**STU2, Protein STU2, Saccharomyces cerevisiae [P46675]**

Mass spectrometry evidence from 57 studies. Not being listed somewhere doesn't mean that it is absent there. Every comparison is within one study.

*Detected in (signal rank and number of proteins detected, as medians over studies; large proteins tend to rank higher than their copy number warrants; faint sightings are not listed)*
• cultured cells | #1800 of 3600 (50 studies, middle half 1200 to 2100)

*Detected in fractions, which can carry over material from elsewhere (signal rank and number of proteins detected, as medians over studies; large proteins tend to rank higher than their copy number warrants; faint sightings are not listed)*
• cultured cells, crude membranes | #370 of 3500 (1 study)
• cultured cells, carbonate-washed membranes | #570 of 2900 (1 study)
• cultured cells, chromatin | #770 of 4300 (2 studies, 380 to 1200)
• cultured cells, mitochondria | #680 of 2800 (1 study)

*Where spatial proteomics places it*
• nucleus | yeast cells

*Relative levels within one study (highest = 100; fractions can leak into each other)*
• fractions of cultured cells: crude membranes 100, carbonate-washed membranes 77, ER membranes, Rtn1 immunoisolation 68, whole 56
• fractions of cultured cells: 78,000 g pellet 100, 1,000 g pellet 68, 24,000 g pellet 52, 3,000 g pellet 50, down to cytosol 35

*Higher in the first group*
• 10 h vs 0 h in sporulation medium [diploid SK1 budding yeast cells]: 1.8-fold (n=3)

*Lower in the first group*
• heat stress 37 °C for 30 min vs 25 °C, both with bortezomib [Saccharomyces cerevisiae cells in culture, treated with bortezomib]: 1.6-fold (n=3)

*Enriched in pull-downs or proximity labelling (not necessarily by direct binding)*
• Sgo1-6His-3Flag pull-down vs untagged control [affinity purifications of Sgo1-6His-3Flag from Saccharomyces cerevisiae cells arrested in benomyl vs affinity purifications from Saccharomyces cerevisiae cells arrested in benomyl]: quantified only in wild-type Sgo1 (n=3)

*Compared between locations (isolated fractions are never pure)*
• Elo3-isolated ER membranes vs whole cell lysate [Saccharomyces cerevisiae cells expressing Elo3 bait grown in SCD complete medium]: 2-fold higher (n=3)
• Rtn1-isolated ER membranes vs whole cell lysate [Saccharomyces cerevisiae cells expressing Rtn1 bait grown in SCD complete medium]: 1.9-fold higher (n=3)

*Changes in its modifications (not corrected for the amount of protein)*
• S602 phosphorylation (P46675): rim15 deletion vs wild type, both treated with rapamycin for 1 h [Saccharomyces cerevisiae cells grown in synthetic dextrose complete medium]: 4.7-fold lower (n=3)
• S603 phosphorylation (P46675): starvation vs exponential growth [Saccharomyces cerevisiae BY4741 cells]: 5.2-fold lower (n=2)
• S626 phosphorylation (P46675): nitrogen starvation vs exponential growth, wild type [Saccharomyces cerevisiae wild-type cells grown in synthetic dextrose complete medium]: 1.5-fold lower (n=6)
• S634 phosphorylation (P46675): rapamycin for 1 h vs untreated, in npr1 deletion cells [Saccharomyces cerevisiae cells grown in synthetic dextrose complete medium]: 1.7-fold lower (n=3)
• S634 phosphorylation (P46675): nitrogen starvation vs exponential growth, wild type [Saccharomyces cerevisiae wild-type cells grown in synthetic dextrose complete medium]: 3.6-fold lower (n=6)
• S813 phosphorylation (P46675): starvation vs exponential growth [Saccharomyces cerevisiae BY4741 cells]: 2.4-fold higher (n=2)
• S825 phosphorylation (P46675): rapamycin for 1 h vs untreated, in npr1 deletion cells [Saccharomyces cerevisiae cells grown in synthetic dextrose complete medium]: 1.7-fold higher (n=3)